**Metabolites identified in ripe grain of the wheat cultivar Zhoumai 22**

Mature grains of the bread wheat (Triticum aestivum) cultivar Zhoumai 22 were harvested from plants grown under conventional management. The grains were ground in liquid nitrogen, extracted with cold aqueous methanol, and analysed by untargeted liquid chromatography–tandem mass spectrometry. Zhoumai 22 served as the reference cultivar in a study of processing-quality differences between two high-quality Chinese wheat varieties.

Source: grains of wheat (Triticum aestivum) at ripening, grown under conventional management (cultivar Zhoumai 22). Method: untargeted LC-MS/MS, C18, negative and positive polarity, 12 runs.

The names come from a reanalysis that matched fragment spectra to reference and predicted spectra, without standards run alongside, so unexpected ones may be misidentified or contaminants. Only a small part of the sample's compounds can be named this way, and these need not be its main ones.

Pantothenic acid: found in 12 of 12 runs; Arginine: found in 10 of 12 runs; Deoxyguanosine: found in 9 of 12 runs; 2-Methylcitric acid: found in 6 of 12 runs; 3-O-Feruloylquinic acid: found in 6 of 12 runs; 5'-Methylthioadenosine: found in 6 of 12 runs; CDP-choline: found in 6 of 12 runs; Citric acid: found in 6 of 12 runs; gamma-Glutamylcysteine: found in 6 of 12 runs; Glycerophosphocholine: found in 6 of 12 runs; Guanosine: found in 6 of 12 runs; Isoscoparin: found in 6 of 12 runs; Loliolide: found in 6 of 12 runs; Methionine: found in 6 of 12 runs.
N6-Succinyladenosine: found in 6 of 12 runs; Phenylalanine: found in 6 of 12 runs; Phosphocholine: found in 6 of 12 runs; Syringaldehyde: found in 6 of 12 runs; Syringic acid: found in 6 of 12 runs; Tryptophan: found in 6 of 12 runs; Coumaroylagmatine: found in 5 of 12 runs; Guanine: found in 5 of 12 runs; Mucic acid: found in 5 of 12 runs; Tyrosine: found in 5 of 12 runs; Valylproline: found in 5 of 12 runs; Histidine: found in 4 of 12 runs; 2-Isopropylmalic acid: found in 3 of 12 runs; 5'-Deoxy-5'-(methylsulfinyl)adenosine: found in 3 of 12 runs.
Azelaic acid: found in 2 of 12 runs.

The identifications are mostly primary metabolites: free amino acids such as arginine, methionine, phenylalanine and tryptophan, purine nucleosides, and choline-pathway intermediates. These include phosphocholine and CDP-choline, precursors of membrane phosphatidylcholine, and glycerophosphocholine, a product of its breakdown. Phenolics typical of cereal grain also appear, including syringic acid, syringaldehyde, a feruloylquinic acid and the flavone C-glycoside isoscoparin. Coumaroylagmatine is a hydroxycinnamic acid amide that wheat and barley make as a defence compound.